**Proteome of dorsal mantle epithelium in the striped pyjama squid Sepioloidea lineolata [1-471 of 1414]**

The epithelium covering the dorsal mantle was dissected from the striped pyjama squid, a small benthic bottletail squid that secretes viscous slime when disturbed. Proteins were matched to a species-specific transcriptome, so names come from homology to better-studied animals, and some proteins have no annotation.

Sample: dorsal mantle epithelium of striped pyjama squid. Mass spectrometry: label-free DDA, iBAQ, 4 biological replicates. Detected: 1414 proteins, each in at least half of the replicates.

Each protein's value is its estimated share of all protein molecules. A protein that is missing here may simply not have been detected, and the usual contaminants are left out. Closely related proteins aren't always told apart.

1. m.35342; 14%
2. m.41929; 8%
3. m.49337 – Actin, adductor muscle; 5%
4. m.41732 – Histone H2A; 4.1%
5. m.30291 – Histone H4; 2.3%
6. m.16675 – 60 kDa neurofilament protein; 2.2%
7. m.29631; 1.8%
8. m.19542 – Calmodulin; 1.7%
9. m.27226 – Actin, cytoplasmic 1; 1.6%
10. m.41924; 1.6%
11. m.24224 – CD109 antigen; 1.5%
12. m.27182 – 70 kDa neurofilament protein; 1.5%
13. m.34797 – Histone H2B type 2-E; 1.4%
14. m.42557 – Tropomyosin-2; 1.2%
15. m.46492; 1.1%
16. m.44541 – Gelsolin-like protein 2; 1.1%
17. m.41917; 1.1%
18. m.20246 – Calmodulin; 1.1%
19. m.46709 – SUMO-activating enzyme subunit 2; 1%
20. m.38353 – Myosin regulatory light chain LC-2, mantle muscle; 1%
21. m.38678 – Myosin heavy chain, striated muscle; 0.95%
22. m.46423 – Angiopoietin-related protein 1; 0.89%
23. m.33884 – Glutathione S-transferase Mu 1; 0.84%
24. m.9495 – Putative aminopeptidase W07G4.4; 0.83%
25. m.48832 – Arginine kinase; 0.82%
26. m.27234 – Collagen alpha-4(VI) chain; 0.8%
27. m.44979 – Retinol dehydrogenase 12; 0.79%
28. m.46421 – Angiopoietin-related protein 1; 0.76%
29. m.27238 – Collagen alpha-6(VI) chain; 0.76%
30. m.41859 – Transgelin; 0.74%
31. m.46731 – Paramyosin; 0.71%
32. m.9645 – Transgelin-3; 0.64%
33. m.15335 – Calmodulin-2; 0.61%
34. m.31746 – Tubulin beta chain; 0.6%
35. m.17525 – Tropomyosin; 0.53%
36. m.47340 – Myosin heavy chain, striated muscle; 0.52%
37. m.45451 – Myosin catalytic light chain LC-1, mantle muscle; 0.5%
38. m.41937; 0.48%
39. m.9324 – Histone H3; 0.47%
40. m.8958 – Cartilage matrix protein; 0.47%
41. m.38654 – Myosin heavy chain, striated muscle; 0.46%
42. m.41932; 0.44%
43. m.28996; 0.43%
44. m.49867 – Myosin catalytic light chain LC-1, mantle muscle; 0.42%
45. m.46419 – Angiopoietin-related protein 1; 0.42%
46. m.25941 – Tropomyosin-2; 0.4%
47. m.25938 – Tropomyosin-2; 0.39%
48. m.34063 – Inter-alpha-trypsin inhibitor heavy chain H5; 0.39%
49. m.42155 – Cartilage matrix protein; 0.39%
50. m.12553 – Histone H1.0; 0.39%
51. m.14365 – Gastrotropin; 0.38%
52. m.40216 – Protein-glutamine gamma-glutamyltransferase K; 0.37%
53. m.21028; 0.36%
54. m.29630; 0.34%, seen in 3 of 4
55. m.21029; 0.33%
56. m.36927 – Protein-glutamine gamma-glutamyltransferase K; 0.31%
57. m.13674 – Annexin A7; 0.3%
58. m.48437; 0.3%
59. m.30921 – Fructose-bisphosphate aldolase; 0.29%
60. m.23264 – Collagen alpha-1(XII) chain; 0.28%
61. m.45915 – Tubulin alpha-1A chain; 0.28%
62. m.50204; 0.27%
63. m.41599 – Barrier-to-autointegration factor; 0.25%
64. m.35450 – Nucleoredoxin-like protein 2; 0.25%
65. m.48888 – Calmodulin; 0.25%
66. m.40463 – Protein-glutamine gamma-glutamyltransferase K; 0.25%
67. m.36932 – Troponin C; 0.23%
68. m.50644 – Protein hu-li tai shao; 0.23%
69. m.50409 – Galectin-6; 0.22%
70. m.26100 – Inosine-uridine preferring nucleoside hydrolase; 0.22%
71. m.38648 – Serotransferrin; 0.22%
72. m.11902 – PDZ and LIM domain protein 1; 0.21%
73. m.45201 – Calponin homolog OV9M; 0.21%
74. m.62640; 0.2%
75. m.37589 – Peptidyl-prolyl cis-trans isomerase; 0.2%
76. m.29523 – Glyceraldehyde-3-phosphate dehydrogenase; 0.2%
77. m.15336 – Calmodulin; 0.2%
78. m.31208 – Collagen alpha-2(IV) chain; 0.19%
79. m.34604 – Collagen alpha-1(II) chain; 0.18%
80. m.10846; 0.18%
81. m.47680 – Spectrin beta chain; 0.17%
82. m.28728 – Myosin-2 essential light chain; 0.17%
83. m.36232; 0.17%
84. m.44358 – Collagen alpha-1(XI) chain; 0.16%
85. m.47918 – Spectrin alpha chain; 0.16%
86. m.29775 – Annexin A7; 0.16%
87. m.47078 – Universal stress protein in QAH/OAS sulfhydrylase 3'region; 0.16%
88. m.27463 – Peroxiredoxin-6; 0.15%
89. m.42172 – Kyphoscoliosis peptidase; 0.15%
90. m.34847 – Glyceraldehyde-3-phosphate dehydrogenase; 0.14%
91. m.30577 – Filamin-A; 0.14%
92. m.44789 – Synaptic vesicle membrane protein VAT-1 homolog-like; 0.14%
93. m.33474; 0.14%
94. m.61087 – Probable glutathione S-transferase; 0.14%
95. m.37066 – Calpain-9; 0.14%
96. m.43084 – Tubulin beta chain; 0.14%
97. m.44033 – Calponin-1; 0.13%
98. m.41450 – Calpain-A; 0.13%
99. m.16672 – ATP synthase subunit beta, mitochondrial; 0.13%
100. m.42695 – Lamin-B1; 0.13%
101. m.41544 – Alpha-actinin, sarcomeric; 0.13%
102. m.26744 – Opioid growth factor receptor; 0.13%
103. m.48104 – Filamin-A; 0.13%
104. m.46098 – ADP,ATP carrier protein; 0.12%
105. m.29763 – Glutathione S-transferase A; 0.12%
106. m.27314 – Putative ankyrin repeat protein MM_0045; 0.11%
107. m.38495 – Collagen alpha-1(I) chain; 0.11%
108. m.32567 – 14-3-3 protein epsilon; 0.11%
109. m.51437 – Cofilin; 0.11%
110. m.39770 – Guanine nucleotide-binding protein subunit beta; 0.11%
111. m.46952 – Glutamine synthetase; 0.11%
112. m.15211 – Histone H2A.V; 0.11%
113. m.14476 – Glutaredoxin-1; 0.11%
114. m.24902 – Enolase; 0.11%
115. m.45375 – Troponin I; 0.11%
116. m.42784 – Elongation factor 1-alpha; 0.11%
117. m.45249; 0.1%
118. m.56068 – Basement membrane-specific heparan sulfate proteoglycan core protein; 0.1%
119. m.31806 – Neutral protease; 0.1%
120. m.30062 – Receptor expression-enhancing protein 5; 0.1%
121. m.46909 – Apolipophorins; 0.1%
122. m.50208; 0.1%
123. m.20725 – Plastin-2; 0.1%
124. m.17496 – Peptidase inhibitor 15; 0.094%
125. m.13187 – Thymidylate kinase; 0.094%
126. m.47266 – 70 kDa neurofilament protein; 0.093%
127. m.17290 – ADP-sugar pyrophosphatase; 0.092%
128. m.50492; 0.092%
129. m.29305 – Melanotransferrin; 0.092%
130. m.39483 – Nucleoside diphosphate kinase {ECO:0000255; 0.091%
131. m.18855 – Flotillin-2; 0.09%
132. m.25504 – Malate dehydrogenase, mitochondrial; 0.09%
133. m.33996 – Calcium-transporting ATPase sarcoplasmic/endoplasmic reticulum type; 0.089%
134. m.23751 – Probable phosphoglycerate mutase; 0.088%
135. m.3898 – Histidine triad nucleotide-binding protein 2, mitochondrial; 0.087%
136. m.12579; 0.087%
137. m.27935 – Glycogenin-1; 0.087%
138. m.20070 – Xaa-Pro dipeptidase; 0.086%
139. m.46067 – Troponin T, skeletal muscle; 0.085%
140. m.45051 – Gelsolin-like protein 2; 0.083%
141. m.33630 – Poly(rC)-binding protein 3; 0.081%
142. m.44487 – Band 4.1-like protein 3; 0.081%
143. m.17417 – Glutathione S-transferase; 0.079%
144. m.47529 – Myophilin; 0.079%
145. m.54941; 0.076%
146. m.21177 – 14-3-3 protein epsilon; 0.075%
147. m.11547; 0.074%
148. m.21801 – RNA-binding protein cabeza; 0.073%
149. m.45896 – Tubulin alpha-1D chain; 0.073%
150. m.24465 – Ras-related protein Rap-1b; 0.072%
151. m.2711; 0.071%
152. m.33457 – Voltage-dependent anion-selective channel protein 2; 0.071%
153. m.57737; 0.07%
154. m.28160 – Inter-alpha-trypsin inhibitor heavy chain H6; 0.07%
155. m.27455 – Sodium/calcium exchanger 2; 0.07%
156. m.45964; 0.07%
157. m.50786 – Lysosomal aspartic protease; 0.07%
158. m.41250 – Deoxynucleoside triphosphate triphosphohydrolase SAMHD1; 0.069%
159. m.36599 – Tropomodulin-1; 0.069%
160. m.50479 – Thioredoxin-1; 0.068%
161. m.27057 – Peroxiredoxin 1; 0.067%
162. m.9477 – Malate dehydrogenase, cytoplasmic; 0.066%
163. m.50544 – Bifunctional glutamate/proline--tRNA ligase; 0.066%
164. m.49664 – Ankyrin-2; 0.065%
165. m.15264 – Major egg antigen; 0.065%
166. m.13917 – Myophilin; 0.065%
167. m.61647; 0.064%
168. m.20963 – Dihydropyrimidinase; 0.063%
169. m.37160 – Heterogeneous nuclear ribonucleoprotein U-like protein 1; 0.063%
170. m.47396 – ADP-ribosylation factor 2; 0.062%
171. m.37575 – Heat shock cognate 71 kDa protein; 0.062%
172. m.17759 – Peptidoglycan recognition protein; 0.062%
173. m.29866 – Putative uncharacterized oxidoreductase YDR541C; 0.062%
174. m.6585 – Basement membrane-specific heparan sulfate proteoglycan core protein; 0.061%
175. m.18949 – Protein disulfide-isomerase; 0.061%
176. m.25471 – Aquaporin-4; 0.061%
177. m.19234 – Triosephosphate isomerase B; 0.06%
178. m.46097 – Leukotriene A-4 hydrolase; 0.059%
179. m.31357 – Scavenger receptor cysteine-rich domain superfamily protein {ECO:0000312; 0.057%
180. m.61866 – 16 kDa calcium-binding protein; 0.057%
181. m.41920; 0.057%
182. m.17293 – Matrix metalloproteinase-19; 0.056%
183. m.3308; 0.054%
184. m.22639 – Universal stress protein Mb2028c; 0.052%
185. m.50212; 0.051%
186. m.27855 – Neuronal acetylcholine receptor subunit alpha-10; 0.051%
187. m.36333 – Basement membrane-specific heparan sulfate proteoglycan core protein; 0.051%
188. m.50223; 0.05%
189. m.11591 – Rab GDP dissociation inhibitor alpha; 0.05%
190. m.47349 – Myosin heavy chain, striated muscle; 0.05%
191. m.50497; 0.048%
192. m.18681 – Opioid growth factor receptor-like protein 1; 0.048%
193. m.25899 – Uncharacterized protein ZK1073.1; 0.047%
194. m.18089; 0.046%
195. m.37555 – Annexin A4; 0.046%
196. m.1896; 0.046%
197. m.23017 – Protein deglycase DJ-1 {ECO:0000303; 0.046%
198. m.33214; 0.046%
199. m.56333 – Paramyosin; 0.046%
200. m.44076 – 70 kDa neurofilament protein; 0.045%
201. m.40252 – Tubulin alpha-1B chain; 0.045%
202. m.16875 – Tubulointerstitial nephritis antigen-like; 0.045%
203. m.14598 – 2'-5'-oligoadenylate synthase 1; 0.045%, seen in 3 of 4
204. m.23607; 0.045%
205. TRINITY_DN58993_c0_g1_i1_frame_2_orf_6; 0.045%
206. m.11830 – Adenosylhomocysteinase A; 0.044%
207. m.31742 – Tubulin beta chain; 0.044%
208. m.22605 – Adenylyl cyclase-associated protein 2; 0.044%
209. m.20475 – Moesin; 0.044%
210. m.34200 – Gelsolin-like protein 2; 0.043%
211. m.29354 – Ras-related protein Rab-1A; 0.043%
212. m.11895 – Arginase-1; 0.043%
213. m.45555 – Flotillin-1; 0.043%
214. m.19144 – Hephaestin-like protein {ECO:0000303; 0.043%
215. m.10911 – 40S ribosomal protein S15; 0.043%
216. m.37312 – Myosin heavy chain, non-muscle; 0.042%
217. m.24700 – ATP synthase subunit alpha, mitochondrial; 0.042%
218. m.31551 – Ubiquitin-40S ribosomal protein S27a; 0.041%
219. m.15277 – S-formylglutathione hydrolase; 0.041%
220. m.35180 – Ras-related protein Rab-10; 0.041%
221. m.36380 – Betaine--homocysteine S-methyltransferase 1; 0.041%
222. m.44139 – Fibrinogen-like protein 1; 0.041%
223. m.37627 – Heme oxygenase 1; 0.041%
224. m.42885 – 1-phosphatidylinositol 4,5-bisphosphate phosphodiesterase eta-2; 0.041%
225. m.55368; 0.04%
226. m.48233 – Phosphate-regulating neutral endopeptidase; 0.04%
227. m.42030 – Ras-related protein Rab-2; 0.04%
228. m.27702 – Myoferlin; 0.04%
229. m.39608 – Inter-alpha-trypsin inhibitor heavy chain H3; 0.04%
230. m.23608; 0.038%
231. m.42681 – Lethal(2) giant larvae protein homolog 2; 0.038%
232. m.24743 – Actin-related protein 2/3 complex subunit 4; 0.038%
233. m.45955; 0.038%
234. m.4089 – Carbonyl reductase; 0.037%
235. m.50503; 0.037%
236. m.50219; 0.037%
237. m.17689 – Argininosuccinate synthase; 0.037%
238. m.45276 – Polypyrimidine tract-binding protein 2; 0.037%
239. m.50217; 0.036%
240. m.36074 – Opine dehydrogenase {ECO:0000303; 0.036%
241. m.55902 – Laminin subunit gamma-1; 0.036%
242. m.47595 – Phosphoglycerate kinase 1; 0.036%
243. m.30113 – 14-3-3 protein zeta; 0.035%
244. m.41753 – Major vault protein {ECO:0000312; 0.035%
245. m.34947 – Caspase-7; 0.035%
246. m.28766 – PDZ and LIM domain protein Zasp; 0.035%
247. m.18708 – Protein disulfide-isomerase A3; 0.035%
248. m.20261; 0.034%
249. m.42315 – High mobility group protein B3; 0.034%
250. m.36400 – Peptidyl-prolyl cis-trans isomerase B; 0.034%
251. m.21138; 0.034%
252. m.41594 – Heat shock protein HSP 90-alpha 1; 0.034%
253. m.36840; 0.034%
254. m.50507; 0.034%
255. m.23867 – Kyphoscoliosis peptidase; 0.034%
256. m.7049 – Aspartate aminotransferase, mitochondrial; 0.033%
257. m.7464 – Non-syndromic hearing impairment protein 5; 0.033%
258. m.18877 – Opioid growth factor receptor-like protein 1; 0.033%
259. m.30460 – Retinol dehydrogenase 13; 0.032%
260. m.54059 – Poly(U)-specific endoribonuclease-C; 0.032%
261. m.20847 – ATP synthase subunit d, mitochondrial; 0.032%
262. m.28546 – Protein SET; 0.031%
263. m.43264 – Ras-related protein Rab-7a; 0.031%
264. m.24376 – Vesicle-associated membrane protein/synaptobrevin-binding protein; 0.031%
265. m.50229; 0.031%
266. m.36124 – N(G),N(G)-dimethylarginine dimethylaminohydrolase 1; 0.031%
267. m.3302 – Basement membrane-specific heparan sulfate proteoglycan core protein; 0.03%
268. m.31497 – Aspartyl aminopeptidase; 0.03%
269. m.35566 – Collagen alpha-2(IV) chain; 0.03%
270. TRINITY_DN40394_c0_g1_i1_frame_4_orf_1 – Calpain-5; 0.03%
271. m.34013 – NADH-cytochrome b5 reductase 3; 0.03%
272. m.26881 – Peroxiredoxin-5, mitochondrial; 0.03%
273. m.37820 – Ferritin-1, chloroplastic; 0.03%
274. m.26248 – Protein usf; 0.03%
275. m.2175 – 40S ribosomal protein S18; 0.03%
276. m.46036 – Smoothelin-like protein 1; 0.03%
277. m.42275 – Heterogeneous nuclear ribonucleoprotein D0; 0.03%
278. m.26029 – Syntenin-1; 0.029%
279. m.37625 – Heme oxygenase 1; 0.029%
280. m.45087 – Alpha-crystallin A chain; 0.029%
281. m.60520; 0.029%
282. m.46636; 0.028%
283. m.39355; 0.028%
284. m.36356 – Basement membrane-specific heparan sulfate proteoglycan core protein; 0.028%
285. m.34099; 0.028%
286. m.36328 – O-methyltransferase MdmC; 0.027%
287. m.36534 – Deoxyribonuclease gamma; 0.027%
288. m.24086 – 60S acidic ribosomal protein P1; 0.027%
289. m.50227; 0.027%
290. m.23960 – GTP-binding nuclear protein Ran; 0.027%
291. m.10145 – Aspartate aminotransferase, cytoplasmic; 0.027%
292. m.16874 – Annexin A4; 0.027%
293. m.49144 – Ras-related protein Rab-5B; 0.027%
294. m.22907 – Calpain-9; 0.027%
295. m.27152 – PDZ and LIM domain protein Zasp; 0.027%
296. m.18709 – Protein disulfide-isomerase A3; 0.026%
297. m.41398 – Major egg antigen; 0.026%
298. m.1729 – Laminin subunit beta-1; 0.026%
299. m.35293 – Protein-glutamine gamma-glutamyltransferase K; 0.026%
300. m.19262 – Heterogeneous nuclear ribonucleoprotein A1; 0.026%
301. m.21606 – UDP-glucose 4-epimerase {ECO:0000250; 0.026%, seen in 3 of 4
302. m.28571 – Guanine nucleotide-binding protein G(q) subunit alpha; 0.026%
303. m.48746 – Ubiquitin carboxyl-terminal hydrolase isozyme L3; 0.025%
304. m.33749 – Histone H1.0; 0.025%
305. m.31856 – Serine/arginine-rich splicing factor 7; 0.025%
306. m.38029 – Glutamine--fructose-6-phosphate aminotransferase; 0.025%
307. m.18697 – Neurofascin; 0.025%
308. m.17647 – Retinal dehydrogenase 2; 0.025%
309. m.30758; 0.025%
310. m.16258 – Sodium/potassium-transporting ATPase subunit beta-1; 0.025%
311. m.48290 – P-selectin; 0.025%, seen in 3 of 4
312. m.52629 – Superoxide dismutase; 0.024%
313. m.43384 – 78 kDa glucose-regulated protein; 0.024%
314. m.50491; 0.024%
315. m.13680 – Actin-interacting protein 1; 0.024%
316. m.16279 – PDZ and LIM domain protein 1; 0.024%
317. m.15243 – ADP-ribose pyrophosphatase, mitochondrial; 0.024%
318. m.24073 – Ubiquitin-conjugating enzyme E2 L3; 0.024%
319. m.23579 – Peptidyl-prolyl cis-trans isomerase FKBP1A; 0.024%
320. m.61864 – Calpain-5; 0.023%
321. m.45743 – C3 and PZP-like alpha-2-macroglobulin domain-containing protein 8; 0.023%
322. m.50709 – Sodium/potassium-transporting ATPase subunit alpha; 0.023%
323. m.57539 – Carbonic anhydrase 14; 0.023%
324. m.15062 – Xaa-Pro aminopeptidase 1; 0.023%
325. m.46611 – Heterogeneous nuclear ribonucleoproteins A2/B1; 0.023%
326. m.9110 – Mechanosensory protein 2; 0.022%
327. m.21104 – Elongation factor 1-delta; 0.022%
328. m.50499; 0.022%
329. m.18887 – Methylmalonic aciduria and homocystinuria type C protein; 0.022%
330. m.46154 – Succinyl-CoA ligase; 0.022%
331. m.50197; 0.021%
332. m.46783 – Guanine nucleotide-binding protein G(I)/G(S)/G(O) subunit gamma-12; 0.021%
333. m.14553 – Sideroflexin-2; 0.021%
334. m.34088 – F-actin-capping protein subunit alpha; 0.021%
335. m.47900; 0.021%
336. m.40156 – Echinoderm microtubule-associated protein-like 1; 0.021%
337. m.18737 – Transaldolase; 0.021%
338. m.29158 – Glycogen phosphorylase, muscle form; 0.021%
339. m.36869 – Crystallin J1A; 0.021%
340. m.56819; 0.021%
341. m.3952 – Actin-related protein 2/3 complex subunit 5-like protein; 0.021%
342. m.37578 – Heat shock cognate 71 kDa protein; 0.021%
343. m.30427 – 40S ribosomal protein S15a; 0.02%
344. m.27299 – Calumenin; 0.02%
345. m.30518 – Pantetheinase; 0.02%
346. m.40653 – Periostin; 0.02%
347. TRINITY_DN21005_c0_g1_i1_frame_5_orf_2; 0.02%
348. m.31717 – Protein-L-isoaspartate(D-aspartate) O-methyltransferase; 0.02%
349. m.29460 – Ras-related C3 botulinum toxin substrate 1; 0.019%
350. m.50193; 0.019%
351. m.20318; 0.019%
352. m.39468 – 40S ribosomal protein S10; 0.019%
353. m.40681 – Inorganic pyrophosphatase; 0.019%
354. m.41633 – Rho GDP-dissociation inhibitor 2; 0.019%
355. m.50220; 0.019%
356. m.23852 – Heterogeneous nuclear ribonucleoproteins A2/B1; 0.019%
357. m.8627 – Monothiol glutaredoxin-S6; 0.018%
358. m.12668 – Ganglioside GM2 activator; 0.018%
359. m.28745 – Peptidyl-prolyl cis-trans isomerase; 0.018%
360. m.23985 – 60S acidic ribosomal protein P2; 0.018%
361. m.14182 – Cytochrome c oxidase subunit 5B, mitochondrial; 0.018%
362. m.33384 – Tubulin polymerization-promoting protein family member 3; 0.018%
363. m.21162 – Adenosine deaminase; 0.018%
364. m.34695 – Ubiquitin-like modifier-activating enzyme 1; 0.018%
365. m.33210; 0.018%
366. m.18244 – Nicotinamide phosphoribosyltransferase; 0.018%
367. m.62052 – ATP synthase F(0) complex subunit B1, mitochondrial; 0.017%
368. m.9641 – Heterogeneous nuclear ribonucleoprotein A1; 0.017%
369. m.7685 – 40S ribosomal protein S7; 0.017%
370. m.15619 – NADH dehydrogenase; 0.017%, seen in 3 of 4
371. m.30239 – Myelin expression factor 2; 0.017%
372. m.26843 – Ras-related protein Ral-A; 0.017%
373. m.39921; 0.017%
374. m.33169 – Ras-like GTP-binding protein RHO; 0.017%
375. m.49775 – Alpha-centractin; 0.017%
376. m.46481 – Arginine--tRNA ligase, cytoplasmic; 0.017%
377. m.24287; 0.017%
378. m.19894 – Citrate synthase, mitochondrial; 0.017%
379. m.20029 – Glucose-6-phosphate isomerase {ECO:0000250; 0.017%
380. m.5267; 0.017%
381. m.32836; 0.017%
382. m.50390 – Neurotrypsin; 0.016%
383. m.35565 – Isocitrate dehydrogenase; 0.016%
384. m.12334 – Heterogeneous nuclear ribonucleoproteins A2/B1; 0.016%
385. m.36707 – Tumor protein D52; 0.016%
386. m.24684 – Cytosolic non-specific dipeptidase; 0.016%
387. m.26360; 0.016%
388. m.50495; 0.016%
389. m.45480 – Microtubule-associated protein futsch; 0.016%
390. m.25608; 0.016%
391. m.48793 – Twitchin {ECO:0000303; 0.016%
392. m.41901 – Adenylate kinase isoenzyme 5; 0.015%
393. m.22165 – Acetyl-coenzyme A synthetase, cytoplasmic; 0.015%
394. m.23674 – Pyruvate kinase PKM; 0.015%
395. m.38117 – Acidic leucine-rich nuclear phosphoprotein 32 family member E; 0.015%
396. m.61227 – Heme-binding protein 2; 0.015%
397. m.58379; 0.015%
398. m.25454 – Hydroxyacyl-coenzyme A dehydrogenase, mitochondrial; 0.015%
399. m.17742 – Guanine nucleotide-binding protein G(i) subunit alpha; 0.015%
400. m.16449 – Eukaryotic translation initiation factor 5A-1; 0.015%
401. m.34683 – Splicing factor, proline- and glutamine-rich; 0.015%
402. m.5414 – Small nuclear ribonucleoprotein Sm D3; 0.015%
403. m.24543 – 5'-AMP-activated protein kinase subunit beta-2; 0.015%
404. m.41761; 0.015%
405. m.5772 – Proteasome subunit beta type-3; 0.015%
406. m.30550 – Protein NipSnap homolog 2; 0.015%
407. m.22945 – ELAV-like protein 1; 0.015%
408. m.26205 – Ornithine aminotransferase, mitochondrial; 0.015%
409. m.23406 – Blastula protease 10; 0.015%
410. m.3890 – Acyl-coenzyme A thioesterase 9, mitochondrial; 0.015%
411. m.52902 – Collagen alpha-4(VI) chain; 0.014%
412. m.10328 – Ras-related protein Rab-10; 0.014%
413. m.12398; 0.014%
414. m.37873 – Nucleolysin TIAR; 0.014%
415. m.53559 – Calpain-5; 0.014%
416. m.18635 – Annexin A7; 0.014%
417. TRINITY_DN54951_c0_g1_i1_frame_1_orf_1; 0.014%
418. m.44913; 0.014%
419. m.15942 – ATP synthase subunit O, mitochondrial; 0.014%
420. m.39252 – Muscle LIM protein Mlp84B; 0.014%
421. m.33133 – 3-ketoacyl-CoA thiolase, mitochondrial; 0.014%
422. m.33530 – Opioid growth factor receptor; 0.014%
423. m.29105 – UMP-CMP kinase {ECO:0000255; 0.014%, seen in 3 of 4
424. m.45959; 0.014%, seen in 3 of 4
425. m.28450 – Sarcoplasmic calcium-binding proteins I, III, and IV; 0.014%
426. m.26921 – O-acetyl-ADP-ribose deacetylase MACROD2; 0.014%
427. m.19186 – Chloride intracellular channel protein 5; 0.014%
428. m.54400 – Superoxide dismutase; 0.013%
429. m.49536 – DnaJ homolog subfamily C member 13; 0.013%, seen in 3 of 4
430. m.23747 – Nidogen-1; 0.013%
431. m.24661 – Tropomyosin-2; 0.013%
432. m.439 – Protein casc4; 0.013%
433. m.36390 – Succinate dehydrogenase; 0.013%
434. m.46444 – Protein asteroid homolog 1; 0.013%, seen in 3 of 4
435. m.30916 – Fructose-bisphosphate aldolase; 0.013%
436. m.38518 – 14 kDa phosphohistidine phosphatase; 0.013%
437. m.23130 – Calcium-regulated heat stable protein 1; 0.013%
438. m.13119 – Glycine--tRNA ligase; 0.013%
439. m.4463 – Mitochondrial carrier homolog 2; 0.013%
440. m.16040 – Ras-related protein Rab-11B; 0.013%
441. m.26049 – D-beta-hydroxybutyrate dehydrogenase, mitochondrial; 0.013%
442. m.9834 – Laminin subunit gamma-1; 0.013%
443. m.46440; 0.013%
444. m.14469 – Actin-related protein 2; 0.013%
445. m.24733 – Aminoacyl tRNA synthase complex-interacting multifunctional protein 1; 0.013%, seen in 3 of 4
446. m.30084 – Heterogeneous nuclear ribonucleoprotein H2; 0.013%
447. m.18481 – Laminin subunit beta-2; 0.013%
448. m.10439 – CD109 antigen; 0.012%
449. m.45102 – High mobility group-T protein; 0.012%
450. m.38124 – Eukaryotic translation initiation factor 5B; 0.012%
451. m.45078; 0.012%
452. m.33882 – Alpha-aminoadipic semialdehyde dehydrogenase; 0.012%
453. m.23177 – Kunitz-type serine protease inhibitor Vur-KIn; 0.012%
454. m.47261 – 70 kDa neurofilament protein; 0.012%, seen in 3 of 4
455. m.37811 – Alpha-2-macroglobulin; 0.012%
456. m.40253 – Tubulin alpha-1B chain; 0.012%
457. m.7545 – Acyl-protein thioesterase 1; 0.012%
458. m.46519 – Galectin-9; 0.012%
459. m.2171 – Neurexin-1; 0.012%
460. m.26606 – Translationally-controlled tumor protein homolog; 0.012%
461. m.49075 – Interferon-induced GTP-binding protein MxA; 0.012%
462. m.20910; 0.012%
463. m.19054 – Transitional endoplasmic reticulum ATPase; 0.011%
464. m.25183 – Neuroendocrine convertase 1; 0.011%
465. m.10266; 0.011%
466. m.45198 – Cdc42 homolog; 0.011%
467. m.28568 – 60S ribosomal protein L17; 0.011%
468. m.50862 – UDP-glucuronosyltransferase 2B31; 0.011%
469. m.5830 – Proteasome subunit beta type-6; 0.011%
470. m.23212 – Vinculin; 0.011%
471. m.14929 – 1-phosphatidylinositol 4,5-bisphosphate phosphodiesterase delta-4; 0.011%

Two unannotated proteins lead the list, ahead of actin and histones. Muscle proteins such as myosin heavy chains, tropomyosin and paramyosin are prominent, so the dissected skin probably carries some underlying mantle muscle. Neurofilament-like proteins, collagen VI chains and several angiopoietin-related proteins are also among the more abundant entries.